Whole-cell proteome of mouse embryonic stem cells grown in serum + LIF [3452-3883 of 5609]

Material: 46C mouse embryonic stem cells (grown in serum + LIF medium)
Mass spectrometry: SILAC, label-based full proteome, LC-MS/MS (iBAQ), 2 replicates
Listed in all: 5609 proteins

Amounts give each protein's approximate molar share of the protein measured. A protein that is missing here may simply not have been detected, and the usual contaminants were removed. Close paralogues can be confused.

gene name	accession	name	abundance (ppm)
Cep85	Q8BMK0	Centrosomal protein of 85 kDa	11
Znf462	B1AWL2	Zinc finger protein 462	11
Elp5	Q99L85	Elongator complex protein 5	11
Tcf7l1	Q9Z1J1	Transcription factor 7-like 1	11
Mia2	Q91ZV0	Melanoma inhibitory activity protein 2	11
Mkln1	O89050	Muskelin	11
Mphosph8	Q3TYA6	M-phase phosphoprotein 8	11
Aen	Q9CZI9	Apoptosis-enhancing nuclease	11
Cep43/Tagap1	Q66JX5	Centrosomal protein 43	11
Pcm1	Q9R0L6	Pericentriolar material 1 protein	11
Qtrt2	B8ZXI1	Queuine tRNA-ribosyltransferase accessory subunit 2	11
Ubxn4	Q8VCH8	UBX domain-containing protein 4	11
Bag3	Q9JLV1	BAG family molecular chaperone regulator 3	11
Strn4	P58404	Striatin-4	11
Bcar3	Q9QZK2	Breast cancer anti-estrogen resistance protein 3 homolog	11
Tfeb	Q9R210	Transcription factor EB	11
Hgh1	Q8C3I8	Protein HGH1 homolog	11
Nsrp1	Q5NCR9	Nuclear speckle splicing regulatory protein 1	11
Smap2	Q7TN29	Stromal membrane-associated protein 2	11
Ehmt2	Q9Z148	Histone-lysine N-methyltransferase EHMT2	11
Carmil1	Q6EDY6	F-actin-uncapping protein LRRC16A	11
Ift22	Q9DAI2	Intraflagellar transport protein 22 homolog	11
Stx4	P70452	Syntaxin-4	11
Pi4ka	E9Q3L2	Phosphatidylinositol 4-kinase alpha	11
Dcaf1	Q80TR8	DDB1- and CUL4-associated factor 1	11
Wdr11	Q8K1X1	WD repeat-containing protein 11	11
Gemin6	Q9CX53	Gem-associated protein 6	11
Lemd2	Q6DVA0	LEM domain-containing protein 2	11
Znf687	Q9D2D7	Zinc finger protein 687	11
Pdpk1	Q9Z2A0	3-phosphoinositide-dependent protein kinase 1	11
Susd2	Q9DBX3	Sushi domain-containing protein 2	11
Pnkp	Q9JLV6	Bifunctional polynucleotide phosphatase/kinase	11
Ncaph2	Q8BSP2	Condensin-2 complex subunit H2	11
Vps50	Q8CI71	Syndetin	11
Kdsr	Q6GV12	3-ketodihydrosphingosine reductase	11
Tor1aip2	Q8BYU6	Torsin-1A-interacting protein 2	11
Cenpq	Q9CPQ5	Centromere protein Q	11
Emc3	Q99KI3	ER membrane protein complex subunit 3	11
Epcam	Q99JW5	Epithelial cell adhesion molecule	11
Exoc1	Q8R3S6	Exocyst complex component 1	11
Znf106	O88466	Zinc finger protein 106	11
Spice1	Q8C804	Spindle and centriole-associated protein 1	11
Tmco1	Q921L3	Calcium load-activated calcium channel	11
Tmtc3	Q8BRH0	Protein O-mannosyl-transferase TMTC3	11
Cuta	Q9CQ89	Protein CutA	11
Pcbd2	Q9CZL5	Pterin-4-alpha-carbinolamine dehydratase 2	11
Sh3glb2	Q8R3V5	Endophilin-B2	11
Haus4	Q8BFT2	HAUS augmin-like complex subunit 4	11
Sec16a	E9QAT4	Protein transport protein Sec16A	11
Pias2	Q8C5D8	E3 SUMO-protein ligase PIAS2	11
Tjap1	Q9DCD5	Tight junction-associated protein 1	11
Nek6	Q9ES70	Serine/threonine-protein kinase Nek6	11
Eapp	Q5BU09	E2F-associated phosphoprotein	11
Phlda2	O08969	Pleckstrin homology-like domain family A member 2	11
Wnk3	Q80XP9	Serine/threonine-protein kinase WNK3	11
Mff	Q6PCP5	Mitochondrial fission factor	11
Hectd1	Q69ZR2	E3 ubiquitin-protein ligase HECTD1	11
Arl6ip4	Q9JM93	ADP-ribosylation factor-like protein 6-interacting protein 4	11
Chmp7	Q8R1T1	Charged multivesicular body protein 7	11
Prxl2a	Q9CYH2	Peroxiredoxin-like 2A	11
Scyl1	Q9EQC5	N-terminal kinase-like protein	11
Dtd2	Q8BHA3	D-aminoacyl-tRNA deacylase 2	11
Mtg1	Q8R2R6	Mitochondrial ribosome-associated GTPase 1	11
Gmeb1	Q9JL60	Glucocorticoid modulatory element-binding protein 1	11
Plekha1	Q8BUL6	Pleckstrin homology domain-containing family A member 1	11
Smap	Q9R0P4	Small acidic protein	11
Gcc2	Q8CHG3	GRIP and coiled-coil domain-containing protein 2	11
Pclaf	Q9CQX4	PCNA-associated factor	10
Foxk2	Q3UCQ1	Forkhead box protein K2	10
Znf219	Q6IQX8	Zinc finger protein 219	10
Ints2	Q80UK8	Integrator complex subunit 2	10
Slc4a7	Q8BTY2	Sodium bicarbonate cotransporter 3	10
RO60	O08848	RNA-binding protein Ro60	10
Pla2g15	Q8VEB4	Lysosomal phospholipase A and acyltransferase	10
Q5EBG8	Q5EBG8	Uncharacterized protein C1orf50 homolog	10
Slc38a4	Q8R1S9	Sodium-coupled neutral amino acid transporter 4	10
Apool	Q78IK4	MICOS complex subunit Mic27	10
Mtmr2	Q9Z2D1	Phosphatidylinositol-3,5-bisphosphate 3-phosphatase MTMR2	10
Nsd1	O88491	Histone-lysine N-methyltransferase, H3 lysine-36 specific	10
Cog4	Q8R1U1	Conserved oligomeric Golgi complex subunit 4	10
Ergic3	Q9CQE7	Endoplasmic reticulum-Golgi intermediate compartment protein 3	10
Gaa	P70699	Lysosomal alpha-glucosidase	10
Tbl1x	Q9QXE7	F-box-like/WD repeat-containing protein TBL1X	10
Vrk2	Q8BN21	Serine/threonine-protein kinase VRK2	10
Katnb1	Q8BG40	Katanin p80 WD40 repeat-containing subunit B1	10
Tp53	P02340	Cellular tumor antigen p53	10
Ints1	Q6P4S8	Integrator complex subunit 1	10
Mapk9	Q9WTU6	Mitogen-activated protein kinase 9	10
Rab3gap1	Q80UJ7	Rab3 GTPase-activating protein catalytic subunit	10
Sesn2	P58043	Sestrin-2	10
Bub1	O08901	Mitotic checkpoint serine/threonine-protein kinase BUB1	10
Ube2q2/Ube2q1	Q8K2Z8	Ubiquitin-conjugating enzyme E2 Q2	10
Abraxas2	Q3TCJ1	BRISC complex subunit Abraxas 2	10
Septin10	Q8C650	Septin-10	10
Mrpl58	Q8R035	Large ribosomal subunit protein mL62	10
Gosr1	O88630	Golgi SNAP receptor complex member 1	10
Nufip1	Q9QXX8	FMR1-interacting protein NUFIP1	10
Ndufaf7	Q9CWG8	Protein arginine methyltransferase NDUFAF7, mitochondrial	10
Map2k7	Q8CE90	Dual specificity mitogen-activated protein kinase kinase 7	10
Camk2g	Q923T9	Calcium/calmodulin-dependent protein kinase type II subunit gamma	10
Rpusd3	Q14AI6	Mitochondrial mRNA pseudouridine synthase Rpusd3	10
Ppp1r9b	Q6R891	Neurabin-2	10
Snupn	Q80W37	Snurportin-1	10
Hdhd5	Q91WM2	Haloacid dehalogenase-like hydrolase domain-containing 5	10
Rras	P10833	Ras-related protein R-Ras	10
Usp8	Q80U87	Ubiquitin carboxyl-terminal hydrolase 8	10
Phlda3	Q9WV95	Pleckstrin homology-like domain family A member 3	10
Col18a1	P39061	Collagen alpha-1(XVIII) chain	10
Dapk3	O54784	Death-associated protein kinase 3	10
Ehmt1	Q5DW34	Histone-lysine N-methyltransferase EHMT1	10
Zc3h8	Q9JJ48	Zinc finger CCCH domain-containing protein 8	10
Wdr37	Q8CBE3	WD repeat-containing protein 37	10
Ubr2	Q6WKZ8	E3 ubiquitin-protein ligase UBR2	10
Riok3	Q9DBU3	Serine/threonine-protein kinase RIO3	10
Nek9	Q8K1R7	Serine/threonine-protein kinase Nek9	10
Zcchc3	Q8BPK2	Zinc finger CCHC domain-containing protein 3	10
Hp1bp3	Q3TEA8	Heterochromatin protein 1-binding protein 3	10
Abhd12	Q99LR1	Lysophosphatidylserine lipase ABHD12	10
Triobp	Q99KW3	TRIO and F-actin-binding protein	10
Mpp7	Q8BVD5	MAGUK p55 subfamily member 7	10
Pef1	Q8BFY6	Peflin	10
Rnf214	Q8BFU3	RING finger protein 214	10
Gtf3c5	Q8R2T8	General transcription factor 3C polypeptide 5	10
Mpp1	P70290	55 kDa erythrocyte membrane protein	10
Zbtb48	Q1H9T6	Zinc finger and BTB domain-containing protein 48	10
Stx6	Q9JKK1	Syntaxin-6	10
Numbl	O08919	Numb-like protein	10
Smarcal1	Q8BJL0	SWI/SNF-related matrix-associated actin-dependent regulator of chromatin subfamily A-like protein 1	10
Kit	P05532	Mast/stem cell growth factor receptor Kit	10
Kdm5c	P41230	Lysine-specific demethylase 5C	10
Rragc/Rragd	Q99K70	Ras-related GTP-binding protein C	10
Pigu	Q8K358	GPI-anchor transamidase component PIGU	10
Pik3r4	Q8VD65	Phosphoinositide 3-kinase regulatory subunit 4	10
Esyt2	Q3TZZ7	Extended synaptotagmin-2	10
Bud13	Q8R149	BUD13 homolog	10
Selenot	P62342	Thioredoxin reductase-like selenoprotein T	10
Flii	Q9JJ28	Protein flightless-1 homolog	9.9
Zfpl1	Q9DB43	Zinc finger protein-like 1	9.9
Csk	P41241	Tyrosine-protein kinase CSK	9.9
Cdyl2	Q9D5D8	Chromodomain Y-like protein 2	9.9
Irf3	P70671	Interferon regulatory factor 3	9.9
Jade3	Q6IE82	Protein Jade-3	9.9
Nom1	Q3UFM5	Nucleolar MIF4G domain-containing protein 1	9.8
Ints5	Q8CHT3	Integrator complex subunit 5	9.8
Commd4	Q9CQ02	COMM domain-containing protein 4	9.8
Znf512	Q69Z99	Zinc finger protein 512	9.8
Desi1	Q9CQT7	Desumoylating isopeptidase 1	9.8
Ndufaf1	Q9CWX2	Complex I intermediate-associated protein 30, mitochondrial	9.8
Exoc7	O35250	Exocyst complex component 7	9.8
Traip	Q8VIG6	E3 ubiquitin-protein ligase TRAIP	9.8
Diaph3	Q9Z207	Protein diaphanous homolog 3	9.8
Bsdc1	Q80Y55	BSD domain-containing protein 1	9.8
Stxbp3	Q60770	Syntaxin-binding protein 3	9.8
Naprt	Q8CC86	Nicotinate phosphoribosyltransferase	9.7
Polr1h	Q791N7	DNA-directed RNA polymerase I subunit RPA12	9.7
Pccb	Q99MN9	Propionyl-CoA carboxylase beta chain, mitochondrial	9.7
Stxbp1	O08599	Syntaxin-binding protein 1	9.7
Gba1	P17439	Lysosomal acid glucosylceramidase	9.7
Fhod1	Q6P9Q4	FH1/FH2 domain-containing protein 1	9.7
Aar2	Q9D2V5	Protein AAR2 homolog	9.7
Ptdss2	Q9Z1X2	Phosphatidylserine synthase 2	9.7
Znf511	Q6P0X2	Zinc finger protein 511	9.7
Nrbp1	Q99J45	Nuclear receptor-binding protein	9.7
Yipf3	Q3UDR8	Protein YIPF3	9.7
Dyrk1a/Dyrk1b	Q61214	Dual specificity tyrosine-phosphorylation-regulated kinase 1A	9.7
Brwd1	Q921C3	Bromodomain and WD repeat-containing protein 1	9.6
Mrps31	Q61733	Small ribosomal subunit protein mS31	9.6
Cert1	Q9EQG9	Ceramide transfer protein	9.6
Fbxo30	Q8BJL1	F-box only protein 30	9.6
Rab3ip	Q68EF0	Rab-3A-interacting protein	9.6
Eri3	Q8C460	ERI1 exoribonuclease 3	9.6
Gpkow	Q56A08	G-patch domain and KOW motifs-containing protein	9.6
Csad	Q9DBE0	Cysteine sulfinic acid decarboxylase	9.6
Inpp5k	Q8C5L6	Inositol polyphosphate 5-phosphatase K	9.6
Pias4	Q9JM05	E3 SUMO-protein ligase PIAS4	9.6
Nsun4	Q9CZ57	5-cytosine rRNA methyltransferase NSUN4	9.6
Dnajb12	Q9QYI4	DnaJ homolog subfamily B member 12	9.6
Ncoa3	O09000	Nuclear receptor coactivator 3	9.6
Znf280c	Q6P3Y5	Zinc finger protein 280C	9.5
Atp6v0a1	Q9Z1G4	V-type proton ATPase 116 kDa subunit a 1	9.5
Ankle2	Q6P1H6	Ankyrin repeat and LEM domain-containing protein 2	9.5
Dph7	Q9CYU6	Diphthine methyltransferase	9.5
Kctd15	Q8K0E1	BTB/POZ domain-containing protein KCTD15	9.5
Prkaa1	Q5EG47	5'-AMP-activated protein kinase catalytic subunit alpha-1	9.5
Mtfr1	Q99MB2	Mitochondrial fission regulator 1	9.5
Apaf1	O88879	Apoptotic protease-activating factor 1	9.4
Papss1	Q60967	Bifunctional 3'-phosphoadenosine 5'-phosphosulfate synthase 1	9.4
Msra	Q9D6Y7	Mitochondrial peptide methionine sulfoxide reductase	9.4
Erlin1	Q91X78	Erlin-1	9.4
Snx16	Q8C080	Sorting nexin-16	9.4
Elovl7	Q9D2Y9	Very long chain fatty acid elongase 7	9.4
Gga1	Q8R0H9	ADP-ribosylation factor-binding protein GGA1	9.4
Tollip	Q9QZ06	Toll-interacting protein	9.4
Cecr2	E9Q2Z1	Chromatin remodeling regulator CECR2	9.4
Gpalpp1	Q69ZC8	GPALPP motifs-containing protein 1	9.4
Cnot11	Q9CWN7	CCR4-NOT transcription complex subunit 11	9.4
Spdl1	Q923A2	Protein Spindly	9.4
Ovca2	Q9D7E3	Esterase OVCA2	9.4
Mtcl1	Q3UHU5	Microtubule cross-linking factor 1	9.4
Senp1	P59110	Sentrin-specific protease 1	9.3
Arhgef18	Q6P9R4	Rho guanine nucleotide exchange factor 18	9.3
Prodh	Q9WU79	Proline dehydrogenase 1, mitochondrial	9.3
Golga4	Q91VW5	Golgin subfamily A member 4	9.3
Wdr26	Q8C6G8	WD repeat-containing protein 26	9.3
Numb	Q9QZS3	Protein numb homolog	9.3
Pls1	Q3V0K9	Plastin-1	9.3
Mfsd10	Q9D2V8	Major facilitator superfamily domain-containing protein 10	9.3
Pfkfb1	P70266	6-phosphofructo-2-kinase/fructose-2,6-bisphosphatase 1	9.3
Tax1bp1	Q3UKC1	Tax1-binding protein 1 homolog	9.3
Wipf2	Q6PEV3	WAS/WASL-interacting protein family member 2	9.2
Clcn3	P51791	H(+)/Cl(-) exchange transporter 3	9.2
Ppp1r18	Q8BQ30	Phostensin	9.2
Cdkal1	Q91WE6	Threonylcarbamoyladenosine tRNA methylthiotransferase	9.2
Dnlz	Q9D113	DNL-type zinc finger protein	9.2
Capn5	O08688	Calpain-5	9.1
Cldnd1	Q9CQX5	Claudin domain-containing protein 1	9.1
Flnc	Q8VHX6	Filamin-C	9.1
Tnks1bp1	P58871	182 kDa tankyrase-1-binding protein	9.1
Tradd	Q3U0V2	Tumor necrosis factor receptor type 1-associated DEATH domain protein	9.1
Bbln	P58686	Bublin coiled-coil protein	9.1
Gpatch11	Q3UFS4	G patch domain-containing protein 11	9.1
Ccar2	Q8VDP4	Cell cycle and apoptosis regulator protein 2	9.1
Sgo1	Q9CXH7	Shugoshin 1	9
RtcA	Q9D7H3	RNA 3'-terminal phosphate cyclase	9
Ppp2r2d	Q925E7	Serine/threonine-protein phosphatase 2A 55 kDa regulatory subunit B delta isoform	9
Jmjd1c	Q69ZK6	Probable JmjC domain-containing histone demethylation protein 2C	9
Selenos	Q9BCZ4	Selenoprotein S	9
Tmf1	B9EKI3	TATA element modulatory factor	9
Bcas3	Q8CCN5	BCAS3 microtubule associated cell migration factor	9
Chd8	Q09XV5	Chromodomain-helicase-DNA-binding protein 8	9
Akirin2	B1AXD8	Akirin-2	9
Homer3	Q99JP6	Homer protein homolog 3	9
Vrk3	Q8K3G5	Serine/threonine-protein kinase VRK3	9
Tmed2	Q9R0Q3	Transmembrane emp24 domain-containing protein 2	9
Mrps34	Q9JIK9	Small ribosomal subunit protein mS34	8.9
Prpf39	Q8K2Z2	Pre-mRNA-processing factor 39	8.9
Hacd3	Q8K2C9	Very-long-chain (3R)-3-hydroxyacyl-CoA dehydratase 3	8.9
Taf10	Q8K0H5	Transcription initiation factor TFIID subunit 10	8.9
Nid1	P10493	Nidogen-1	8.9
Cenpc	P49452	Centromere protein C	8.9
Pstk	Q8BP74	L-seryl-tRNA(Sec) kinase	8.9
Ak6	Q8VCP8	Adenylate kinase isoenzyme 6	8.9
Trappc12	Q8K2L8	Trafficking protein particle complex subunit 12	8.9
Pold2	O35654	DNA polymerase delta subunit 2	8.9
Kdm3b	Q6ZPY7	Lysine-specific demethylase 3B	8.9
Tlk2	O55047	Serine/threonine-protein kinase tousled-like 2	8.9
Taco1	Q8K0Z7	Translational activator of cytochrome c oxidase 1	8.9
Ndufv3	Q8BK30	NADH dehydrogenase [ubiquinone] flavoprotein 3, mitochondrial	8.8
Arrb2	Q91YI4	Beta-arrestin-2	8.8
Gmds	Q8K0C9	GDP-mannose 4,6 dehydratase	8.8
Topbp1	Q6ZQF0	DNA topoisomerase 2-binding protein 1	8.8
Knstrn	Q9D9Z1	Small kinetochore-associated protein	8.8
Klf2	Q60843	Krueppel-like factor 2	8.8
Fn1	P11276	Fibronectin	8.8
Necap2	Q9D1J1	Adaptin ear-binding coat-associated protein 2	8.8
Ift25	Q9D6H2	Intraflagellar transport protein 25 homolog	8.8
Decr2	Q9WV68	Peroxisomal 2,4-dienoyl-CoA reductase [(3E)-enoyl-CoA-producing]	8.8
Slc12a7	Q9WVL3	Solute carrier family 12 member 7	8.8
Cks1b	P61025	Cyclin-dependent kinases regulatory subunit 1	8.8
Reep4	Q8K072	Receptor expression-enhancing protein 4	8.8
Ncs1	Q8BNY6	Neuronal calcium sensor 1	8.7
Stag3	O70576	Cohesin subunit SA-3	8.7
Tmem97	Q8VD00	Sigma intracellular receptor 2	8.7
Fxn	O35943	Frataxin, mitochondrial	8.7
Rrn3	B2RS91	RNA polymerase I-specific transcription initiation factor RRN3	8.7
Slc7a1	Q09143	High affinity cationic amino acid transporter 1	8.7
Setd1a	E9PYH6	Histone-lysine N-methyltransferase SETD1A	8.7
Fbxo38	Q8BMI0	F-box only protein 38	8.7
Gnpat	P98192	Dihydroxyacetone phosphate acyltransferase	8.7
Eef1akmt1	Q9CY45	EEF1A lysine methyltransferase 1	8.7
Nme3	Q9WV85	Nucleoside diphosphate kinase 3	8.7
Pithd1	Q8BWR2	PITH domain-containing protein 1	8.7
Mgme1	Q9CXC3	Mitochondrial genome maintenance exonuclease 1	8.6
Cdk17	Q8K0D0	Cyclin-dependent kinase 17	8.6
Znf771	Q8BJ90	Zinc finger protein 771	8.6
Otulin	Q3UCV8	Ubiquitin thioesterase otulin	8.6
Ube2e2/Ube2e3	Q91W82	Ubiquitin-conjugating enzyme E2 E2	8.6
Haus5	Q9D786	HAUS augmin-like complex subunit 5	8.6
Exoc3	Q6KAR6	Exocyst complex component 3	8.6
Thap11	Q9JJD0	THAP domain-containing protein 11	8.6
Cnnm2	Q3TWN3	Metal transporter CNNM2	8.6
Rlig1	Q8BHN7	RNA ligase 1	8.6
Med1	Q925J9	Mediator of RNA polymerase II transcription subunit 1	8.5
Eps15	P42567	Epidermal growth factor receptor substrate 15	8.5
Hsf2bp	Q9D4G2	Heat shock factor 2-binding protein	8.5
Stat2	Q9WVL2	Signal transducer and activator of transcription 2	8.5
Rab3gap2	Q8BMG7	Rab3 GTPase-activating protein non-catalytic subunit	8.5
Acyp2	P56375	Acylphosphatase-2	8.5
Rbms1/Rbms3	Q91W59	RNA-binding motif, single-stranded-interacting protein 1	8.5
Stk24	Q99KH8	Serine/threonine-protein kinase 24	8.5
Cpt2	P52825	Carnitine O-palmitoyltransferase 2, mitochondrial	8.5
Nop9	Q8BMC4	Nucleolar protein 9	8.5
Timeless	Q9R1X4	Protein timeless homolog	8.5
Cemip2	Q5FWI3	Cell surface hyaluronidase	8.5
Ankfy1	Q810B6	Rabankyrin-5	8.5
Gca	Q8VC88	Grancalcin	8.5
Q80WR5	Q80WR5	UPF0688 protein C1orf174 homolog	8.4
Daxx	O35613	Death domain-associated protein 6	8.4
Mcrip2	Q9CQB2	MAPK regulated corepressor interacting protein 2	8.4
Abcg2	Q7TMS5	Broad substrate specificity ATP-binding cassette transporter ABCG2	8.4
Actr8	Q8R2S9	Actin-related protein 8	8.4
Abcb7	Q61102	Iron-sulfur clusters transporter ABCB7, mitochondrial	8.4
Crebbp	P45481	Histone lysine acetyltransferase CREBBP	8.4
Fcsk	Q7TMC8	L-fucose kinase	8.4
Mcm3ap	Q9WUU9	Germinal-center associated nuclear protein	8.4
Wdr55	Q9CX97	WD repeat-containing protein 55	8.4
Gpcpd1	Q8C0L9	Glycerophosphocholine phosphodiesterase GPCPD1	8.4
Helz	Q6DFV5	Probable helicase with zinc finger domain	8.4
Ptprq	P0C5E4	Phosphatidylinositol phosphatase PTPRQ	8.4
Ppip5k2	Q6ZQB6	Inositol hexakisphosphate and diphosphoinositol-pentakisphosphate kinase 2	8.3
Tomm7	Q9D173	Mitochondrial import receptor subunit TOM7 homolog	8.3
Usp19	Q3UJD6	Ubiquitin carboxyl-terminal hydrolase 19	8.3
Adat3	Q6PAT0	Probable inactive tRNA-specific adenosine deaminase-like protein 3	8.3
Fbxo6	Q9QZN4	F-box only protein 6	8.3
Nr3c1	P06537	Glucocorticoid receptor	8.3
Sik3	Q6P4S6	Serine/threonine-protein kinase SIK3	8.3
Mprip	P97434	Myosin phosphatase Rho-interacting protein	8.3
Tbpl1	P62340	TATA box-binding protein-like 1	8.3
Mtmr12	Q80TA6	Myotubularin-related protein 12	8.3
Scly	Q9JLI6	Selenocysteine lyase	8.3
Znf346	Q9R0B7	Zinc finger protein 346	8.2
Slc1a4	O35874	Neutral amino acid transporter A	8.2
Rabgap1	A2AWA9	Rab GTPase-activating protein 1	8.2
Vps37a	Q8CHS8	Vacuolar protein sorting-associated protein 37A	8.2
Cenpo	Q8K015	Centromere protein O	8.2
Dnajc10	Q9DC23	DnaJ homolog subfamily C member 10	8.2
Lto1	Q8CH62	Protein LTO1 homolog	8.2
Arl6	O88848	ADP-ribosylation factor-like protein 6	8.2
Syce1	Q9D495	Synaptonemal complex central element protein 1	8.2
Znf281	Q99LI5	Zinc finger protein 281	8.2
Mvb12a	Q78HU3	Multivesicular body subunit 12A	8.2
Znf830	Q8R1N0	Zinc finger protein 830	8.2
Steap3	Q8CI59	Metalloreductase STEAP3	8.2
Tor1a	Q9ER39	Torsin-1A	8.2
Ankzf1	Q80UU1	tRNA endonuclease ANKZF1	8.2
Gk	Q64516	Glycerol kinase	8.2
Scrn1	Q9CZC8	Secernin-1	8.1
Zfp809	G3X9G7	Zinc finger protein 809	8.1
Dido1	Q8C9B9	Death-inducer obliterator 1	8.1
Poc1a	Q8JZX3	POC1 centriolar protein homolog A	8.1
Nudt2	P56380	Bis(5'-nucleosyl)-tetraphosphatase [asymmetrical]	8.1
Vcpip1	Q8CDG3	Deubiquitinating protein VCPIP1	8.1
Epdr1	Q99M71	Mammalian ependymin-related protein 1	8.1
Abcd3	P55096	ATP-binding cassette sub-family D member 3	8.1
Grtp1	Q9D3N8	Growth hormone-regulated TBC protein 1	8.1
Irf2bp1	Q8R3Y8	Interferon regulatory factor 2-binding protein 1	8.1
Ifrd1	P19182	Interferon-related developmental regulator 1	8.1
Zscan4c/Zscan4f	Q80VJ6	Zinc finger and SCAN domain containing protein 4C	8.1
Plscr3	Q9JIZ9	Phospholipid scramblase 3	8.1
Fam83d	Q9D7I8	Protein FAM83D	8.1
Sik1	Q60670	Serine/threonine-protein kinase SIK1	8
Acap2	Q6ZQK5	Arf-GAP with coiled-coil, ANK repeat and PH domain-containing protein 2	8
Tamm41	Q3TUH1	Phosphatidate cytidylyltransferase, mitochondrial	8
Pgap1	Q3UUQ7	GPI inositol-deacylase	8
Sp2	Q9D2H6	Transcription factor Sp2	8
Ccdc22	Q9JIG7	Coiled-coil domain-containing protein 22	8
Tgs1	Q923W1	Trimethylguanosine synthase	8
Zyx	Q62523	Zyxin	8
Nptn	P97300	Neuroplastin	8
Atn1	O35126	Atrophin-1	8
Phf21a	Q6ZPK0	PHD finger protein 21A	8
Ptrh2	Q8R2Y8	Peptidyl-tRNA hydrolase 2, mitochondrial	7.9
Nelfcd	Q922L6	Negative elongation factor D	7.9
Raet1b/Raet1a/Raet1d/…	O08603	Retinoic acid early-inducible protein 1-beta	7.9
Clasp1	Q80TV8	CLIP-associating protein 1	7.9
Smg8	Q8VE18	Nonsense-mediated mRNA decay factor SMG8	7.9
Rdh11	Q9QYF1	Retinol dehydrogenase 11	7.9
Ints3	Q7TPD0	Integrator complex subunit 3	7.9
Shcbp1	Q9Z179	SHC SH2 domain-binding protein 1	7.9
Tmem192	Q9CXT7	Transmembrane protein 192	7.9
Mef2d	Q63943	Myocyte-specific enhancer factor 2D	7.9
Pggt1b	Q8BUY9	Geranylgeranyl transferase type-1 subunit beta	7.9
Csnk1e	Q9JMK2	Casein kinase I isoform epsilon	7.9
Dgcr8	Q9EQM6	Microprocessor complex subunit DGCR8	7.9
Mettl13	Q91YR5	eEF1A lysine and N-terminal methyltransferase	7.9
Scarb2	O35114	Lysosome membrane protein 2	7.9
Kat6b	Q8BRB7	Histone acetyltransferase KAT6B	7.8
Hck	P08103	Tyrosine-protein kinase HCK	7.8
Nek3	Q9R0A5	Serine/threonine-protein kinase Nek3	7.8
Stard5	Q9EPQ7	StAR-related lipid transfer protein 5	7.8
Nt5dc1	Q8C5P5	5'-nucleotidase domain-containing protein 1	7.8
Ranbp10	Q6VN19	Ran-binding protein 10	7.8
Hscb	Q8K3A0	Iron-sulfur cluster co-chaperone protein HscB	7.8
Tbc1d10b	Q8BHL3	TBC1 domain family member 10B	7.8
Babam1	Q3UI43	BRISC and BRCA1-A complex member 1	7.8
Gtf3c1	Q8K284	General transcription factor 3C polypeptide 1	7.8
Pbx2/Pbx1	O35984	Pre-B-cell leukemia transcription factor 2	7.8
Uap1	Q91YN5	UDP-N-acetylhexosamine pyrophosphorylase	7.8
Gde1	Q9JL56	Glycerophosphodiester phosphodiesterase 1	7.8
Ncdn	Q9Z0E0	Neurochondrin	7.8
Lancl2	Q9JJK2	LanC-like protein 2	7.8
Ammecr1l	Q8JZZ6	AMMECR1-like protein	7.7
Def6	Q8C2K1	Differentially expressed in FDCP 6	7.7
Washc5	Q8C2E7	WASH complex subunit 5	7.7
Commd7	Q8BG94	COMM domain-containing protein 7	7.7
Noc3l	Q8VI84	Nucleolar complex protein 3 homolog	7.7
Lnpep	Q8C129	Leucyl-cystinyl aminopeptidase	7.7
Uprt	B1AVZ0	Uracil phosphoribosyltransferase homolog	7.7
Mga	A2AWL7	MAX gene-associated protein	7.7
Ggps1	Q9WTN0	Geranylgeranyl pyrophosphate synthase	7.6
Plekha2	Q9ERS5	Pleckstrin homology domain-containing family A member 2	7.6
Usp1	Q8BJQ2	Ubiquitin carboxyl-terminal hydrolase 1	7.6
Rest	Q8VIG1	RE1-silencing transcription factor	7.6
Map2k4	P47809	Dual specificity mitogen-activated protein kinase kinase 4	7.6
Pank3	Q8R2W9	Pantothenate kinase 3	7.6
Nucb2	P81117	Nucleobindin-2	7.6
Pitpnc1	Q8K4R4	Cytoplasmic phosphatidylinositol transfer protein 1	7.6
Depdc7	Q91WS7	DEP domain-containing protein 7	7.6
Cfap36	Q8C6E0	Cilia- and flagella-associated protein 36	7.6
Eloa	Q8CB77	Elongin-A	7.6
Top2b	Q64511	DNA topoisomerase 2-beta	7.6
Ell	O08856	RNA polymerase II elongation factor ELL	7.6
Qrsl1	Q9CZN8	Glutamyl-tRNA(Gln) amidotransferase subunit A, mitochondrial	7.5
Anapc5	Q8BTZ4	Anaphase-promoting complex subunit 5	7.5
Srgap2	Q91Z67	SLIT-ROBO Rho GTPase-activating protein 2	7.5
Msantd2	Q6NZR2	Myb/SANT-like DNA-binding domain-containing protein 2	7.5
Surf1	P09925	Surfeit locus protein 1	7.5
Afap1	Q80YS6	Actin filament-associated protein 1	7.5
Hspg2	Q05793	Basement membrane-specific heparan sulfate proteoglycan core protein	7.5
Pard6b	Q9JK83	Partitioning defective 6 homolog beta	7.5
Aamdc	Q8R0P4	Mth938 domain-containing protein	7.5
Siae	P70665	Sialate O-acetylesterase	7.5
Myo6	Q64331	Unconventional myosin-VI	7.5
Tes	P47226	Testin	7.5
Utp14b	Q6EJB6	U3 small nucleolar RNA-associated protein 14 homolog B	7.5
Pole4	Q9CQ36	DNA polymerase epsilon subunit 4	7.5
Tacc1	Q6Y685	Transforming acidic coiled-coil-containing protein 1	7.5
Cdk12	Q14AX6	Cyclin-dependent kinase 12	7.5
Tspan14	Q8QZY6	Tetraspanin-14	7.5
Nrde2	Q80XC6	Nuclear exosome regulator NRDE2	7.5
Tanc1	Q0VGY8	Protein TANC1	7.5
Mtx2	O88441	Metaxin-2	7.5